Title: Arl6ip1, ADP-ribosylation factor-like protein 6-interacting protein 1 in Mus musculus

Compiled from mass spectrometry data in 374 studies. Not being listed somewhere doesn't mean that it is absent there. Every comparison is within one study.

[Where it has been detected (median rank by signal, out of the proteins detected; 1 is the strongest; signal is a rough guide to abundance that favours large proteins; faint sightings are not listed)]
- primary neurons; rank 400 of 9200 (1 study)
- splenic red pulp macrophages; rank 340 of 6400 (1 study)
- spinal cord macrophages; rank 510 of 8400 (1 study)
- granulosa cells; rank 410 of 3200 (1 study)
- visceral adipose tissue; rank 910 of 8700 (1 study)
- spinal cord stem cell cultures; rank 920 of 7700 (1 study)
- hypothalamus; rank 860 of 6000 (5 studies, 660 to 2200)
- intestinal epithelial cells; rank 990 of 7300 (1 study)
- round spermatids; rank 990 of 7000 (1 study)
- oocytes and preimplantation embryos; rank 610 of 2600 (1 study)
- Neuro-2a cells; rank 1100 of 6900 (3 studies, 630 to 2600)
- hippocampal neurons; rank 1200 of 8000 (1 study)
- bone marrow-derived dendritic cells (Mus musculus with Murine coronavirus); rank 730 of 2600 (1 study)
- dorsal root ganglion; rank 1400 of 8800 (2 studies, 660 to 2100)
- germinal vesicle oocytes; rank 900 of 3800 (2 studies, 740 to 1100)
- jejunum; rank 1300 of 7600 (2 studies, 1300 to 1400)
- corpus callosum; rank 1000 of 4500 (1 study)
- small cell lung cancer cells; rank 1200 of 5700 (1 study)
- bone marrow-derived dendritic cells; rank 790 of 2600 (1 study)
- MutuDC cells; rank 1300 of 6400 (1 study)
- bone marrow inflammatory monocytes; rank 1300 of 6700 (1 study)
- gonadal white adipocytes; rank 1400 of 7600 (1 study)
- cortical neurons; rank 1300 of 6500 (4 studies, 880 to 6000)
- full-grown oocytes; rank 800 of 2200 (1 study)
- brain endothelial cells; rank 1300 of 5500 (3 studies, 840 to 3100)
- circle of Willis; rank 1100 of 4000 (1 study)
- thymus; rank 1600 of 7800 (3 studies, 1100 to 2100)
- bone marrow-derived macrophages (Mus musculus with Mycobacterium avium); rank 850 of 2100 (1 study)
- kidney; rank 1300 of 5200 (18 studies, middle half 980 to 1800)
- cultured microglia; rank 1600 of 7000 (1 study)
- cardiomyocytes; rank 1400 of 5500 (1 study)
- pancreatic epithelial cells; rank 1400 of 5400 (1 study)
- intestinal organoids; rank 1300 of 4600 (1 study)
- cancer-associated fibroblasts; rank 1400 of 5500 (1 study)
- MII oocytes; rank 1400 of 5200 (2 studies, 1200 to 1600)
- subcutaneous adipose tissue; rank 1500 of 6200 (2 studies, 990 to 2100)
- bEnd.3 cells; rank 1400 of 5300 (2 studies, 1300 to 1600)
- microglia; rank 1600 of 6300 (7 studies, 730 to 3400)
- 1-cell embryo; rank 770 of 1500 (1 study)
- cardiac outflow tract; rank 1600 of 6200 (1 study)
- hematopoietic progenitor cells; rank 1600 of 6600 (1 study)
- spinal cord; rank 1500 of 5400 (2 studies, 1400 to 1500)
- cerebellum; rank 1600 of 6300 (4 studies, 1200 to 2600)
- gastric epithelial cells; rank 1300 of 4400 (1 study)
- stomach; rank 1800 of 8000 (2 studies, 1800 to 1900)
- pancreatic cancer cells; rank 1700 of 7100 (1 study)
- back skin dermis; rank 920 of 1900 (1 study)
- AML12 cells; rank 1600 of 5800 (2 studies, 1100 to 2200)
- oocytes; rank 1200 of 3000 (4 studies, 570 to 2100)
- cortico-hippocampal neurons; rank 1400 of 3800 (1 study)
- peritoneal macrophages; rank 1800 of 6800 (1 study)
- ileum; rank 1700 of 6100 (1 study)
- CD4+ T cells; rank 1800 of 6600 (6 studies, 1100 to 4800)
- leukemia stem cells; rank 1800 of 6100 (2 studies, 830 to 2800)
- metaphase II oocytes; rank 930 of 1600 (1 study)
- lung; rank 1800 of 6300 (9 studies, middle half 1400 to 2800)
- BV-2 cells; rank 1900 of 7100 (2 studies, 1600 to 2300)
- Hoxb8 progenitor cells; rank 1600 of 4800 (1 study)
- Hoxb8-derived macrophages; rank 1700 of 5100 (2 studies, 740 to 2700)
- bone marrow-derived macrophages; rank 1800 of 5600 (8 studies, middle half 1500 to 1900)
- γδT17 cells; rank 1900 of 6100 (1 study)
- 2-cell embryo; rank 1000 of 1800 (2 studies, 820 to 1200)
- spleen; rank 2100 of 7500 (9 studies, middle half 1500 to 3600)
- ear dermis; rank 1100 of 2000 (1 study)
- testis; rank 2100 of 7200 (5 studies, 980 to 2900)
- retina; rank 1700 of 4500 (5 studies, 630 to 2600)
- hippocampus; rank 1700 of 4800 (22 studies, middle half 1400 to 2400)
- late 1-cell embryo; rank 1800 of 5200 (2 studies, 1600 to 2000)
- T cells; rank 2200 of 7400 (1 study)
- liver; rank 1900 of 5700 (49 studies, middle half 1300 to 2300)
- gastruloids; rank 1900 of 5500 (1 study)
- subcutaneous white adipose tissue; rank 2100 of 6900 (2 studies, 1900 to 2300)
- late 2-cell embryo; rank 1900 of 5200 (2 studies, 1800 to 1900)
- brown adipose tissue; rank 1800 of 4700 (7 studies, 1000 to 3400)
- C2C12 cells; rank 2000 of 6100 (2 studies, 1900 to 2100)
- primary myoblasts; rank 1900 of 5000 (2 studies)
- lens; rank 1500 of 3200 (1 study)
- epididymal white adipose tissue; rank 2100 of 6200 (3 studies, 1500 to 2600)
- lung tumor; rank 2000 of 5500 (1 study)
- hepatocytes; rank 2200 of 6600 (3 studies, 1600 to 3900)
- thoracic aorta; rank 2400 of 7900 (1 study)
- IMG microglial cells; rank 2400 of 7700 (2 studies, 2000 to 2800)
- cortex; rank 2000 of 5400 (2 studies, 1900 to 2100)
- striatum; rank 2200 of 6500 (5 studies, 1600 to 5100)
- MIN6 cells; rank 2500 of 8300 (1 study)
- Th17 cells; rank 2200 of 6000 (1 study)
- neural stem cells; rank 2300 of 6500 (2 studies, 2200 to 2300)
- head; rank 2100 of 5800 (1 study)
- mast cells; rank 2300 of 6600 (1 study)
- medial prefrontal cortex; rank 1400 of 2400 (1 study)
- blood myeloid cells; rank 2300 of 6000 (1 study)
- colon; rank 2600 of 8200 (4 studies, 1300 to 3200)
- cecum; rank 1900 of 4200 (1 study)
- prostate; rank 1700 of 3100 (2 studies, 1200 to 2100)
- proximal colon; rank 2300 of 5900 (1 study)
- T-cell blasts; rank 1900 of 4100 (1 study)
- intestine; rank 2700 of 7600 (3 studies, 2100 to 2900)
- Y1 cells; rank 1800 of 3400 (1 study)
- brain; rank 2400 of 5900 (24 studies, middle half 1800 to 2900)
- sciatic nerve; rank 2600 of 6700 (4 studies, 1500 to 4100)
- tenocytes; rank 2500 of 6200 (1 study)
- embryo; rank 2400 of 5400 (2 studies, 2300 to 2400)
- heart; rank 2500 of 5900 (5 studies, 2100 to 3900)
- quadriceps muscle; rank 2100 of 4000 (1 study)
- kidney glomerulus; rank 3000 of 8800 (1 study)
- AML cells; rank 2400 of 5600 (1 study)
- prefrontal cortex; rank 2600 of 6300 (2 studies, 2300 to 2900)
- embryonic cerebral cortex; rank 2600 of 6200 (2 studies, 1300 to 3900)
- lung neutrophils; rank 2000 of 3800 (1 study)
- embryonic fibroblasts; rank 2700 of 6800 (13 studies, middle half 1800 to 4200)
- spinal cord neural stem cells; rank 2400 of 5400 (1 study)
- paw skin; rank 2800 of 6900 (2 studies, 2500 to 3000)
- RAW264.7 cells; rank 2400 of 5100 (2 studies, 2300 to 2400)
- cultured hippocampal neurons; rank 2200 of 4400 (1 study)
- activated splenocytes; rank 2400 of 5000 (1 study)
- distal colon; rank 2600 of 6000 (1 study)
- macrophages; rank 2500 of 5500 (2 studies, 1800 to 3300)
- small intestine epithelium; rank 2300 of 4200 (2 studies, 2100 to 2500)
- mIMCD-3 cells; rank 2500 of 5100 (2 studies, 2200 to 2800)
- embryonic stem cells; rank 2700 of 5700 (13 studies, middle half 2000 to 3000)
- alveolar type 2 cells; rank 2200 of 3700 (1 study)
- cytotoxic T cells; rank 2900 of 6700 (4 studies, 1200 to 4300)
- pancreas; rank 3200 of 7400 (2 studies, 2500 to 3900)
- preosteoclasts; rank 2800 of 5600 (1 study)
- fibroblasts; rank 3000 of 6400 (2 studies, 2600 to 3400)
- glomerulus; rank 2900 of 6100 (3 studies, 1800 to 3400)
- nucleus accumbens; rank 2800 of 5400 (1 study)
- synovial fluid cells; rank 2100 of 3100 (1 study)
- ventral tegmental area; rank 2200 of 3200 (1 study)
- fetal liver HSPCs; rank 2400 of 3800 (1 study)
- forebrain excitatory neurons; rank 2600 of 4700 (1 study)
- calvaria; rank 2600 of 4600 (1 study)
- sperm; rank 2600 of 4600 (2 studies, 2400 to 2900)
- glomeruli; rank 3900 of 9700 (1 study)
- BMA3.1A7 cells; rank 2900 of 5500 (1 study)
- Hoxb8-derived neutrophils; rank 2500 of 3900 (1 study)
- cerebral cortex; rank 3200 of 6600 (9 studies, middle half 1900 to 4200)
- aorta; rank 2800 of 4800 (1 study)
- immortalized bone marrow-derived macrophages; rank 3000 of 5700 (2 studies, 2100 to 3900)
- naive CD8+ T cells; rank 2700 of 4700 (2 studies, 2500 to 3000)
- Paneth cells; rank 2700 of 4600 (1 study)
- blood basophils; rank 2500 of 3700 (1 study)
- liver endothelial cells; rank 2600 of 4100 (1 study)
- spermatogonia; rank 3500 of 7300 (1 study)
- forearm bone; rank 3300 of 6400 (1 study)
- anterior presomitic mesoderm; rank 3700 of 7800 (1 study)
- CD8+ T cells; rank 3500 of 6800 (10 studies, middle half 1900 to 3800)
- pancreatic islets; rank 3600 of 7200 (4 studies, 2900 to 4000)
- MEF cells; rank 3100 of 5100 (1 study)
- skin fibroblasts; rank 3200 of 5400 (1 study)
- Paneth cells (Mus musculus with Salmonella enterica); rank 3000 of 4600 (1 study)
- somites; rank 3900 of 7800 (1 study)
- ovary; rank 3700 of 6900 (2 studies, 2900 to 4400)
- forebrain; rank 3900 of 7600 (1 study)
- thalamus; rank 4200 of 8800 (1 study)
- kidney tubules; rank 3600 of 6100 (2 studies, 3400 to 3700)
- blood progenitor cells; rank 4200 of 8300 (1 study)
- spermatocytes; rank 3900 of 7000 (1 study)
- liver sinusoidal endothelial cells; rank 3800 of 6500 (1 study)
- posterior presomitic mesoderm; rank 4200 of 7800 (1 study)
- pelvis; rank 3700 of 6100 (1 study)
- skeletal muscle; rank 3900 of 6600 (2 studies, 3200 to 4600)
- small intestine; rank 4000 of 6900 (1 study)
- spleen B cells; rank 3700 of 5300 (1 study)
- B16-F10 cells; rank 4400 of 7400 (1 study)
- lung adenocarcinoma cells; rank 3800 of 5500 (1 study)
- B16 cells; rank 3900 of 5600 (1 study)
- diaphragm; rank 4200 of 6100 (1 study)
- colon epithelial cells; rank 4400 of 6800 (3 studies, 1300 to 5300)
- femur; rank 4300 of 6200 (1 study)
- lymph node T cells; rank 4600 of 7000 (1 study)
- B cells; rank 4900 of 7500 (1 study)

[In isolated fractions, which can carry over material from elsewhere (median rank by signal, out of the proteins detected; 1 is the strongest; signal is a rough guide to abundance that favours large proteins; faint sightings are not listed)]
- liver, membranes; rank 100 of 1600 (1 study)
- brain, extracellular vesicles; rank 270 of 3700 (1 study)
- lung, extracellular vesicles; rank 280 of 2600 (1 study)
- cortical neuron neurites, neurites; rank 390 of 4500 (1 study)
- bone marrow, membranes; rank 660 of 8500 (1 study)
- gonadal white adipocytes, culture medium; rank 700 of 6900 (1 study)
- small intestinal epithelial cells, membranes; rank 740 of 6400 (1 study)
- brain microvessels, microvascular fragments; rank 1200 of 9100 (1 study)
- brain endothelial cells, extracellular vesicles; rank 950 of 4900 (1 study)
- cortical neuron soma, soma; rank 1100 of 5800 (1 study)
- mesothelial cells, membranes; rank 1100 of 6000 (1 study)
- brain and spinal cord, myelin; rank 1100 of 4400 (1 study)
- J774 macrophages, light membranes; rank 900 of 3100 (1 study)
- striatum, synaptosomes; rank 1500 of 7800 (1 study)
- C2C12 cells, cytoplasm; rank 1700 of 6900 (1 study)
- lung, nuclear extract; rank 1900 of 7400 (1 study)

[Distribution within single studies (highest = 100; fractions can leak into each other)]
- kidney 100, liver 49, brain 40
- lung 100, thymus 47, kidney 37, spleen 34
- MII oocytes 100, late 2-cell embryo 83, 4-cell embryo 80, late 1-cell embryo 75, down to morula 29
- dorsal spinal cord 100, dorsal root ganglion 43, sciatic nerve 29, paw skin 23
- fractions of 4T1 cells: blebbisomes 100, 2800 g pellet 60, motile vesicles 41, large extracellular vesicles 29, down to small extracellular vesicles 11

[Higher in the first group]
- LPS + IL-4 stimulation vs naive — primary B cells from mouse lymph nodes, activated in culture — 2.7-fold (n=3)
- anti-CD40 (40 h) vs naive — B cells purified from lymph nodes of adult C57BL/6 mice — 4.2-fold (n=3)
- anti-CD40 + IL-4 (40 h) vs naive — B cells purified from lymph nodes of adult C57BL/6 mice — 4-fold (n=3)
- anti-IgM (40 h) vs naive — B cells purified from lymph nodes of adult C57BL/6 mice — 6.2-fold (n=3)
- anti-IgM + anti-CD40 (40 h) vs naive — B cells purified from lymph nodes of adult C57BL/6 mice — 4.3-fold (n=3)
- anti-IgM + anti-CD40 + IL-4 (40 h) vs naive — B cells purified from lymph nodes of adult C57BL/6 mice — 2.9-fold (n=3)
- Compound 27 Elovl1 inhibitor (7 days) vs vehicle — membrane fraction of bone marrow cells from INR leukemic mice co-cultured with bone marrow endothelial cells — 2.6-fold (n=3)
- CD3/CD28 stimulation for 48 h vs not stimulated, Foxk1 knockout — CD8+ T cells from wild-type mice — 2-fold (n=4)
- wild-type C. rodentium-attached cells (6 dpi) vs uninfected — EpCAM+ colonic epithelial cells sorted from distal colon of C57BL/6 mice — 1.6-fold (n=3)
- CRM12 C. rodentium-attached cells (6 dpi) vs uninfected — EpCAM+ colonic epithelial cells sorted from distal colon of C57BL/6 mice — 1.4-fold (n=3)
- CYLD-deficient vs wild-type, day 3 of reprogramming — mouse embryonic fibroblasts and early iPSC colonies during reprogramming with Yamanaka factors — 1.9-fold (n=3)
- CYLD-deficient vs wild-type, day 4 of reprogramming — mouse embryonic fibroblasts and early iPSC colonies during reprogramming with Yamanaka factors — 1.7-fold (n=3)
- Clpp knockout vs control, both with non-targeting siRNA — immortalized mouse embryonic fibroblasts — quantified only in CLPP KO (n=3)
- Lonp1 siRNA knockdown (48 h) vs non-targeting siRNA — immortalized mouse embryonic fibroblasts — quantified only in LONP1 KD (n=3)
- wild-type Citrobacter rodentium infection vs uninfected — intestinal epithelial cells isolated from the colon of mice — 1.4-fold (n=2)
- 4 weeks vs 1 week of age — kidney of C57BL/6J mice — 1.8-fold (n=10)
- hepatocyte Tsc1 knockout vs wild type — livers of adult female mice after 24 h fasting — 1.5-fold (n=4)
- hepatocyte Tsc1 knockout with RagA GTP vs wild type — livers of adult female mice after 24 h fasting — 1.6-fold (n=4)
- IL-4 and IL-33 vs untreated — cultured primary mouse mast cells — 1.7-fold (n=4)
- IgE, IL-4 and IL-33 vs untreated — cultured primary mouse mast cells — 2.8-fold (n=4)
- postnatal day 5 vs day 2 — oocytes isolated from mouse ovaries — 1.5-fold (n=6)
- cerulein-induced acute pancreatitis vs sham — pancreas of mice — 1.5-fold (n=6)
- AdipoR1 knockout vs wild type — neural retina of mice — 1.8-fold (n=6)
- zygotene vs leptotene spermatocytes — sorted male germ cells from mouse testis — 1.7-fold (n=3)
- early pachytene vs zygotene spermatocytes — sorted male germ cells from mouse testis — 1.7-fold (n=3)

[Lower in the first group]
- 8-cell embryo vs 4-cell embryo — mouse oocytes and preimplantation embryos — 1.9-fold (n=3)
- trametinib plus nintedanib (3 days) vs untreated — secreted proteins in concentrated culture supernatant of mouse 9091 pancreatic cancer cells — 7.6-fold (n=3)
- trametinib plus nintedanib (7 days) vs untreated — secreted proteins in concentrated culture supernatant of mouse 9091 pancreatic cancer cells — 9.3-fold (n=3)
- activated vs naive — primary B cells from mouse lymph nodes — 7.2-fold (n=3)
- blastocyst vs full-grown oocyte — blastocysts from C57BL/6J female x PWK/PhJ male mice, cultured in vitro from 8-cell embryos vs full-grown oocytes of C57BL/6J female mice — quantified only in Full-grown oocyte (n=2)
- Acly shRNA knockdown vs control — mouse C3H10T1/2 cells — 2.8-fold (n=3)
- spared nerve injury vs sham, 14 days after surgery — L3-5 dorsal root ganglia of 12-week-old male mice — 1.7-fold (n=5)
- 120 h vs 0 h — mouse embryonic stem cell-derived gastruloids — 1.5-fold (n=3)
- medium from Atg7 knockout adipocytes vs medium from wild type adipocytes, both on high-fat diet — medium conditioned for 24 h by gonadal white adipose tissue adipocytes from high-fat-diet-fed mice — 1.6-fold (n=4)
- day 4 neutrophils vs day 0 progenitors, control cells — neutrophils differentiated from mouse Hoxb8 cells for 4 days vs mouse Hoxb8 cell-derived progenitors, before differentiation — 1.8-fold (n=3)
- unilateral ureteral obstruction vs sham operation — kidney of adult mice — 3.8-fold (n=5)
- Apc/Smad4 intestinal cancer cachexia vs wild-type littermates, females — liver of C57BL/6N-background mice — 1.5-fold (n=2)
- Apc/Smad4 intestinal cancer cachexia vs wild-type littermates, males — liver of C57BL/6N-background mice — 1.8-fold (n=2)
- C26 tumour-bearing cachexia vs PBS control, both vehicle-treated — liver of adult male CD2F1 mice — 1.5-fold (n=4)
- LPS plus insulin vs saline control — lung of adult male C57BL/6 mice — 1.7-fold (n=3)
- 32 °C vs 37 °C, both in 350 mOsm/l medium — quiescent primary lung fibroblasts from mice, grown to confluence in culture — 1.6-fold (n=2)
- retinoic acid (36 h) vs untreated — in vitro cultured undifferentiated spermatogonia from mouse testis — 1.4-fold (n=3)

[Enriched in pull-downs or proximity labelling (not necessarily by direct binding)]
- PSD95 intrabody-TurboID vs control TurboID, wild-type mice, 6 months — biotinylated proteins captured from hippocampal CA1 pyramidal neurons of mice — 2.4-fold (n=4)
- PSD95 intrabody-TurboID vs control TurboID — biotinylated proteins captured from hippocampal CA1 pyramidal neurons of mice — 2.4-fold (n=4)
- RACK2 pull-down vs beads without RACK2 — pull-downs with avidin beads from mouse liver lysate — 7.8-fold (n=2)

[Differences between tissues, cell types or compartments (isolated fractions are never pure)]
- MoVes vs small EVs — extracellular vesicles from mouse 4T1 breast cancer cells — 4.1-fold higher (n=3)
- dorsal spinal cord vs dorsal root ganglia — Mus musculus — 2.4-fold higher (n=6)
- kidney vs brain — Mus musculus — 2.5-fold higher (n=2)
- kidney vs liver, ZT4 — Mus musculus nuclear extract — 1.7-fold higher (n=3)
- kidney vs liver, ZT10 — Mus musculus nuclear extract — 1.9-fold higher (n=3)
- lobule layer 8 vs lobule layer 1 — hepatocytes sorted by CD73 and E-cadherin from mouse liver — 2.4-fold lower (n=5)
- lung vs kidney — Mus musculus — 2.3-fold higher (n=3)
- exosomes vs parental cell lysate — Mus musculus T-cell blasts — 1.8-fold higher (n=3)